# Coq10a – Coenzyme Q-binding protein COQ10 homolog B, mitochondrial in Rattus norvegicus

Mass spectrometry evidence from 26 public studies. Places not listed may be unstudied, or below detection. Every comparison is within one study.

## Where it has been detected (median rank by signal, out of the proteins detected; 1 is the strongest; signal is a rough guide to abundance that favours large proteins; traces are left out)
* heart	no. 840 of 4400 (7 studies, 390 to 1300)
* left ventricle	no. 1400 of 5400 (1 study)
* heart left ventricle	no. 1100 of 3300 (4 studies, 860 to 1200)
* right ventricle	no. 1400 of 5300 (1 study)
* skeletal muscle	no. 1200 of 3400 (1 study)
* plantaris muscle	no. 750 of 1100 (1 study)
* cerebral cortex	no. 2300 of 3900 (1 study)
* kidney	no. 3300 of 7600 (2 studies, 2700 to 3800)
* spinal cord	no. 3100 of 6700 (2 studies, 2200 to 4000)
* cerebellum molecular layer	no. 2700 of 5100 (1 study)
* kidney tubules	no. 3000 of 5900 (1 study)
* cerebellar white matter	no. 2800 of 4900 (1 study)
* hippocampus	no. 3600 of 8000 (3 studies, 3200 to 4400)
* left atrium	no. 3300 of 5600 (1 study)
* right atrium	no. 3400 of 5700 (1 study)
* atrial cardiomyocytes	no. 3100 of 4400 (1 study)
* frontal cortex	no. 3600 of 5800 (2 studies, 3300 to 3900)

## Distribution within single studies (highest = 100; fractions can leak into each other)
* left ventricle 100, right ventricle 96, left atrium 17, right atrium 12
* skeletal muscle 100, kidney 11

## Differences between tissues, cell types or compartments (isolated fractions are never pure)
* left atrium vs left ventricle, in heart tissue of rats: 5.9x lower (n=3)
* right atrium vs right ventricle, in heart tissue of rats: 7.5x lower (n=3)
* leg muscle vs kidney, in Rattus norvegicus: 10x higher (n=4)